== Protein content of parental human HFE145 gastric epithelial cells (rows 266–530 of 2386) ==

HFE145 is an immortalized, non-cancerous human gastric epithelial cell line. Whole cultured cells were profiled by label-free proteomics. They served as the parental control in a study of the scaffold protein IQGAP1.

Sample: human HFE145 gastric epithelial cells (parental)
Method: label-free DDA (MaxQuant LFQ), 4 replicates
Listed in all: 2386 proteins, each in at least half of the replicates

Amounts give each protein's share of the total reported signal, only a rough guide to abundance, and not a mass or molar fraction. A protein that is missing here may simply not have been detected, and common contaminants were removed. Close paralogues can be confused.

BASP1 (Brain acid soluble protein 1): 690 ppm; HDLBP (Vigilin): 690 ppm; RPS19 (Small ribosomal subunit protein eS19): 680 ppm; SYNCRIP (Heterogeneous nuclear ribonucleoprotein Q): 680 ppm; EEF1B2 (Elongation factor 1-beta): 680 ppm; RPL24 (Large ribosomal subunit protein eL24): 670 ppm; CAVIN1 (Caveolae-associated protein 1): 670 ppm; CLIC4 (Chloride intracellular channel protein 4): 670 ppm; NIBAN2 (Protein Niban 2): 670 ppm; ERLIN1 (Erlin-1): 670 ppm; TPM3 (Tropomyosin alpha-3 chain): 670 ppm; KPNA2 (Importin subunit alpha-1): 660 ppm; RPS26/RPS26P11 (Small ribosomal subunit protein eS26): 660 ppm; EHD4 (EH domain-containing protein 4): 650 ppm; EDF1 (Endothelial differentiation-related factor 1): 650 ppm; UQCRC2 (Cytochrome b-c1 complex subunit 2, mitochondrial): 650 ppm; EEA1 (Early endosome antigen 1): 650 ppm; ACTR3 (Actin-related protein 3): 650 ppm; COPB1 (Coatomer subunit beta): 640 ppm; LRPPRC (Leucine-rich PPR motif-containing protein, mitochondrial): 640 ppm; RAI14 (Ankycorbin): 640 ppm; CLIC1 (Chloride intracellular channel protein 1): 630 ppm; ATP5PB (ATP synthase peripheral stalk subunit b, mitochondrial): 630 ppm; HYOU1 (Hypoxia up-regulated protein 1): 610 ppm; VCL (Vinculin): 610 ppm; NSF (Vesicle-fusing ATPase): 610 ppm; STT3A (Dolichyl-diphosphooligosaccharide--protein glycosyltransferase subunit STT3A): 610 ppm; RAB1A (Ras-related protein Rab-1A): 610 ppm; EPB41L2 (Band 4.1-like protein 2): 610 ppm; MACF1 (Microtubule actin crosslinking factor 1): 610 ppm.
RPS25 (Small ribosomal subunit protein eS25): 610 ppm; HACD3 (Very-long-chain (3R)-3-hydroxyacyl-CoA dehydratase 3): 610 ppm; SEPTIN8 (Septin-8): 600 ppm; TMX1 (Thioredoxin-related transmembrane protein 1): 600 ppm; ATP5F1C (ATP synthase F(1) complex subunit gamma, mitochondrial): 600 ppm; EMC1 (ER membrane protein complex subunit 1): 590 ppm; PTK7 (Inactive tyrosine-protein kinase 7): 590 ppm; TMED9 (Transmembrane emp24 domain-containing protein 9): 590 ppm; COX4I1 (Cytochrome c oxidase subunit 4 isoform 1, mitochondrial): 590 ppm; LIMA1 (LIM domain and actin-binding protein 1): 590 ppm; CYFIP1 (Cytoplasmic FMR1-interacting protein 1): 580 ppm; RPL18A (Large ribosomal subunit protein eL20): 580 ppm; GNG12 (Guanine nucleotide-binding protein G(I)/G(S)/G(O) subunit gamma-12): 580 ppm; RPL32 (Large ribosomal subunit protein eL32): 580 ppm; VCP (Transitional endoplasmic reticulum ATPase): 570 ppm; PDLIM1 (PDZ and LIM domain protein 1): 570 ppm; AP2A1 (AP-2 complex subunit alpha-1): 570 ppm; NCL (Nucleolin): 570 ppm; BSG (Basigin): 570 ppm; TECR (Very-long-chain enoyl-CoA reductase): 570 ppm; TPI1 (Triosephosphate isomerase): 560 ppm; XRCC6 (X-ray repair cross-complementing protein 6): 560 ppm; BTF3 (Transcription factor BTF3): 560 ppm; RPL31 (Large ribosomal subunit protein eL31): 560 ppm; G3BP1 (Ras GTPase-activating protein-binding protein 1): 560 ppm; THY1 (Thy-1 membrane glycoprotein): 560 ppm; ARF1/ARF3 (ADP-ribosylation factor 1): 550 ppm; RPL22 (Large ribosomal subunit protein eL22): 550 ppm; CYCS (Cytochrome c): 540 ppm; LGALS3 (Galectin-3): 540 ppm.
RPL36 (Large ribosomal subunit protein eL36): 540 ppm; XPO1 (Exportin-1): 540 ppm; EDC4 (Enhancer of mRNA-decapping protein 4): 540 ppm; DNAH8 (Dynein axonemal heavy chain 8): 530 ppm; SOD2 (Superoxide dismutase [Mn], mitochondrial): 520 ppm; ATP11A (Phospholipid-transporting ATPase IH): 520 ppm; TPM1 (Tropomyosin alpha-1 chain): 520 ppm; CDC42 (Cell division control protein 42 homolog): 520 ppm; ALCAM (CD166 antigen): 520 ppm; CDH2 (Cadherin-2): 520 ppm; EPHA2 (Ephrin type-A receptor 2): 520 ppm; RER1 (Protein RER1): 510 ppm; SLC1A5 (Neutral amino acid transporter B(0)): 510 ppm; STMN1 (Stathmin): 510 ppm; RPL10 (Large ribosomal subunit protein uL16): 510 ppm; IKBIP (Inhibitor of nuclear factor kappa-B kinase-interacting protein): 510 ppm; YWHAG (14-3-3 protein gamma): 510 ppm; APEX1 (DNA repair nuclease/redox regulator APEX1): 510 ppm; IPO7 (Importin-7): 510 ppm; TOMM70 (Mitochondrial import receptor subunit TOM70): 500 ppm; HNRNPU (Heterogeneous nuclear ribonucleoprotein U): 500 ppm; ABCF1 (ATP-binding cassette sub-family F member 1): 500 ppm; CAPZB (F-actin-capping protein subunit beta): 500 ppm; SEC61A1 (Protein transport protein Sec61 subunit alpha isoform 1): 500 ppm; SMC4 (Structural maintenance of chromosomes protein 4): 500 ppm; ITGAV (Integrin alpha-V): 500 ppm; EIF2S1 (Eukaryotic translation initiation factor 2 subunit 1): 490 ppm; STAT1 (Signal transducer and activator of transcription 1-alpha/beta): 490 ppm; EIF5B (Eukaryotic translation initiation factor 5B): 490 ppm; YWHAQ (14-3-3 protein theta): 490 ppm.
SMC2 (Structural maintenance of chromosomes protein 2): 490 ppm; LMAN2 (Vesicular integral-membrane protein VIP36): 490 ppm; UBAP2L (Ubiquitin-associated protein 2-like): 490 ppm; NCEH1 (Neutral cholesterol ester hydrolase 1): 480 ppm; RPS18 (Small ribosomal subunit protein uS13): 480 ppm; NOMO2/NOMO3/NOMO1 (BOS complex subunit NOMO2): 480 ppm; LETM1 (Mitochondrial proton/calcium exchanger protein): 480 ppm; TOMM40 (Mitochondrial import receptor subunit TOM40 homolog): 470 ppm; CLINT1 (Clathrin interactor 1): 470 ppm; RPL26/RPL26L1 (Large ribosomal subunit protein uL24): 470 ppm; MTCH2 (Mitochondrial carrier homolog 2): 470 ppm; XRCC5 (X-ray repair cross-complementing protein 5): 470 ppm; HEXB (Beta-hexosaminidase subunit beta): 460 ppm; RNH1 (Ribonuclease inhibitor): 460 ppm; UQCRC1 (Cytochrome b-c1 complex subunit 1, mitochondrial): 460 ppm; CACYBP (Calcyclin-binding protein): 460 ppm; STT3B (Dolichyl-diphosphooligosaccharide--protein glycosyltransferase subunit STT3B): 460 ppm; PAICS (Bifunctional phosphoribosylaminoimidazole carboxylase/phosphoribosylaminoimidazole succinocarboxamide synthetase): 460 ppm; MME (Neprilysin): 460 ppm; RPLP1 (Large ribosomal subunit protein P1): 460 ppm; ITPR3 (Inositol 1,4,5-trisphosphate-gated calcium channel ITPR3): 450 ppm; DPYSL2 (Dihydropyrimidinase-related protein 2): 450 ppm; FAF2 (FAS-associated factor 2): 450 ppm; ITGA6 (Integrin alpha-6): 450 ppm; PPP2R1A (Serine/threonine-protein phosphatase 2A 65 kDa regulatory subunit A alpha isoform): 450 ppm; RPS21 (Small ribosomal subunit protein eS21): 450 ppm; DNM1L (Dynamin-1-like protein): 440 ppm; FXR1 (RNA-binding protein FXR1): 440 ppm; TNC (Tenascin): 440 ppm; RPS17 (Small ribosomal subunit protein eS17): 440 ppm.
UGGT1 (UDP-glucose:glycoprotein glucosyltransferase 1): 440 ppm; MPRIP (Myosin phosphatase Rho-interacting protein): 440 ppm; ETF1 (Eukaryotic peptide chain release factor subunit 1): 440 ppm; PCYOX1 (Prenylcysteine oxidase 1): 440 ppm; STOM (Stomatin): 440 ppm; ARF6 (ADP-ribosylation factor 6): 430 ppm; HK1 (Hexokinase-1): 430 ppm; H1-2 (Histone H1.2): 430 ppm; ERP29 (Endoplasmic reticulum resident protein 29): 430 ppm; PFKP (ATP-dependent 6-phosphofructokinase, platelet type): 430 ppm; GSTP1 (Glutathione S-transferase P): 430 ppm; TPT1 (Translationally-controlled tumor protein): 420 ppm; EIF3A (Eukaryotic translation initiation factor 3 subunit A): 420 ppm; ATAD3B (ATPase family AAA domain-containing protein 3B): 420 ppm; SAR1A (Small COPII coat GTPase SAR1A): 420 ppm; RAB2A (Ras-related protein Rab-2A): 420 ppm; PRDX2 (Peroxiredoxin-2): 420 ppm; FARSB (Phenylalanine--tRNA ligase beta subunit): 420 ppm; COPG1 (Coatomer subunit gamma-1): 420 ppm; ARHGDIA (Rho GDP-dissociation inhibitor 1): 420 ppm; NCAPD2 (Condensin complex subunit 1): 410 ppm; AP2M1 (AP-2 complex subunit mu): 410 ppm; NNT (NAD(P) transhydrogenase, mitochondrial): 410 ppm; RAB11B (Ras-related protein Rab-11B): 410 ppm; SSR4 (Translocon-associated protein subunit delta): 410 ppm; PEBP1 (Phosphatidylethanolamine-binding protein 1): 400 ppm; VARS1 (Valine--tRNA ligase): 400 ppm; FERMT2 (Fermitin family homolog 2): 400 ppm; PPP1R12A (Protein phosphatase 1 regulatory subunit 12A): 400 ppm; HNRNPA2B1 (Heterogeneous nuclear ribonucleoproteins A2/B1): 400 ppm.
ANXA11 (Annexin A11): 400 ppm; ACTR1A (Alpha-centractin): 400 ppm; RPS23 (Small ribosomal subunit protein uS12): 400 ppm; NACA (Nascent polypeptide-associated complex subunit alpha): 400 ppm; ECE1 (Endothelin-converting enzyme 1): 390 ppm; MLEC (Malectin): 390 ppm; TXLNA (Alpha-taxilin): 390 ppm; GDI2 (Rab GDP dissociation inhibitor beta): 390 ppm; SDHA (Succinate dehydrogenase [ubiquinone] flavoprotein subunit, mitochondrial): 390 ppm; SLC25A13 (Electrogenic aspartate/glutamate antiporter SLC25A13, mitochondrial): 390 ppm; MOGS (Mannosyl-oligosaccharide glucosidase): 390 ppm; GART (Trifunctional purine biosynthetic protein adenosine-3): 380 ppm; SRPRA (Signal recognition particle receptor subunit alpha): 380 ppm; SCP2 (Sterol carrier protein 2): 380 ppm; CSRP1 (Cysteine and glycine-rich protein 1): 380 ppm; CTTN (Src substrate cortactin): 380 ppm; COLGALT1 (Procollagen galactosyltransferase 1): 380 ppm; RPL15 (Large ribosomal subunit protein eL15): 380 ppm; HM13 (Signal peptide peptidase): 380 ppm; S100A11 (Protein S100-A11): 380 ppm; QARS1 (Glutamine--tRNA ligase): 380 ppm; ILK (Scaffold protein ILK): 380 ppm; CAV1 (Caveolin-1): 370 ppm; ABCE1 (ATP-binding cassette sub-family E member 1): 370 ppm; TICAM2/TMED7 (TIR domain-containing adapter molecule 2): 370 ppm; PALM2AKAP2 (PALM2-AKAP2 fusion protein): 370 ppm; MTDH (Protein LYRIC): 370 ppm; SLC25A11 (Mitochondrial 2-oxoglutarate/malate carrier protein): 370 ppm; PACSIN2 (Protein kinase C and casein kinase substrate in neurons protein 2): 370 ppm; TPD52L2 (Tumor protein D54): 370 ppm.
VAT1 (Synaptic vesicle membrane protein VAT-1 homolog): 370 ppm; HLA-C (HLA class I histocompatibility antigen, C alpha chain): 370 ppm; DNM1 (Dynamin-1): 360 ppm; PDLIM5 (PDZ and LIM domain protein 5): 360 ppm; PAK2 (Serine/threonine-protein kinase PAK 2): 360 ppm; COL6A1 (Collagen alpha-1(VI) chain): 360 ppm; SPTLC1 (Serine palmitoyltransferase 1): 360 ppm; NCLN (BOS complex subunit NCLN): 360 ppm; DNAJA1 (DnaJ homolog subfamily A member 1): 360 ppm; TMX3 (Protein disulfide-isomerase TMX3): 360 ppm; EPRS1 (Bifunctional glutamate/proline--tRNA ligase): 360 ppm; ITGA5 (Integrin alpha-5): 350 ppm; CAPRIN1 (Caprin-1): 350 ppm; RDH11 (Retinol dehydrogenase 11): 350 ppm; UBA1 (Ubiquitin-like modifier-activating enzyme 1): 350 ppm; DDX6 (Probable ATP-dependent RNA helicase DDX6): 350 ppm; BANF1 (Barrier-to-autointegration factor): 350 ppm; POR (NADPH--cytochrome P450 reductase): 350 ppm; CS (Citrate synthase, mitochondrial): 350 ppm; ARPC4 (Actin-related protein 2/3 complex subunit 4): 350 ppm; GNAI3 (Guanine nucleotide-binding protein G(i) subunit alpha-3): 350 ppm; ENO2 (Gamma-enolase): 350 ppm; RPS27L (Ribosomal protein eS27-like): 350 ppm; RHOG (Rho-related GTP-binding protein RhoG): 350 ppm; SNX3 (Sorting nexin-3): 350 ppm; HSD17B12 (Very-long-chain 3-oxoacyl-CoA reductase): 350 ppm; RECQL (ATP-dependent DNA helicase Q1): 340 ppm; RPL35A (Large ribosomal subunit protein eL33): 340 ppm; TMEM33 (Transmembrane protein 33): 340 ppm; RPL34 (Large ribosomal subunit protein eL34): 340 ppm.
ARPC2 (Actin-related protein 2/3 complex subunit 2): 340 ppm; AGPS (Alkyldihydroxyacetonephosphate synthase, peroxisomal): 340 ppm; SFXN1 (Sideroflexin-1): 340 ppm; GNA13 (Guanine nucleotide-binding protein subunit alpha-13): 340 ppm; CAPZA1 (F-actin-capping protein subunit alpha-1): 340 ppm; CAD (Multifunctional protein CAD): 330 ppm; CUL2 (Cullin-2): 330 ppm; ATL3 (Atlastin-3): 330 ppm; MGST1 (Microsomal glutathione S-transferase 1): 330 ppm; DIAPH1 (Protein diaphanous homolog 1): 330 ppm; HMGA1 (High mobility group protein HMG-I/HMG-Y): 330 ppm; ACAD9 (Complex I assembly factor ACAD9, mitochondrial): 330 ppm; ZYX (Zyxin): 330 ppm; CTSD (Cathepsin D): 330 ppm; VAPB (Vesicle-associated membrane protein-associated protein B/C): 330 ppm; CDK1 (Cyclin-dependent kinase 1): 330 ppm; PARK7 (Parkinson disease protein 7): 330 ppm; LRP1 (Prolow-density lipoprotein receptor-related protein 1): 330 ppm; CNN3 (Calponin-3): 330 ppm; P4HA2 (Prolyl 4-hydroxylase subunit alpha-2): 320 ppm; GPD2 (Glycerol-3-phosphate dehydrogenase, mitochondrial): 320 ppm; RPL28 (Large ribosomal subunit protein eL28): 320 ppm; ACTR2 (Actin-related protein 2): 320 ppm; CHCHD3 (MICOS complex subunit MIC19): 320 ppm; PSMD3 (26S proteasome non-ATPase regulatory subunit 3): 320 ppm; SEPTIN10 (Septin-10): 320 ppm; UBE2N (Ubiquitin-conjugating enzyme E2 N): 320 ppm; YWHAB (14-3-3 protein beta/alpha): 320 ppm; PTRH2 (Peptidyl-tRNA hydrolase 2, mitochondrial): 320 ppm; ITGA2 (Integrin alpha-2): 320 ppm.
MYL9 (Myosin regulatory light polypeptide 9): 320 ppm; RARS1 (Arginine--tRNA ligase, cytoplasmic): 310 ppm; MVP (Major vault protein): 310 ppm; PDAP1 (28 kDa heat- and acid-stable phosphoprotein): 310 ppm; TNKS1BP1 (182 kDa tankyrase-1-binding protein): 310 ppm; DCTN1 (Dynactin subunit 1): 310 ppm; NAMPT (Nicotinamide phosphoribosyltransferase): 310 ppm; LUZP1 (Leucine zipper protein 1): 310 ppm; TMSB10 (Thymosin beta-10): 310 ppm; PLCB3 (1-phosphatidylinositol 4,5-bisphosphate phosphodiesterase beta-3): 310 ppm; PTPN1 (Tyrosine-protein phosphatase non-receptor type 1): 310 ppm; EIF1 (Eukaryotic translation initiation factor 1): 310 ppm; ERLIN2 (Erlin-2): 310 ppm; RUVBL2 (RuvB-like 2): 310 ppm; TMEM214 (Transmembrane protein 214): 310 ppm; SLC16A1 (Monocarboxylate transporter 1): 310 ppm; STOML2 (Stomatin-like protein 2, mitochondrial): 300 ppm; NRP1 (Neuropilin-1): 300 ppm; ARPC1B (Actin-related protein 2/3 complex subunit 1B): 300 ppm; EIF4H (Eukaryotic translation initiation factor 4H): 300 ppm; HSD17B10 (3-hydroxyacyl-CoA dehydrogenase type-2): 300 ppm; RAB21 (Ras-related protein Rab-21): 300 ppm; PSMD11 (26S proteasome non-ATPase regulatory subunit 11): 300 ppm; VASP (Vasodilator-stimulated phosphoprotein): 300 ppm; HADHB (Trifunctional enzyme subunit beta, mitochondrial): 300 ppm.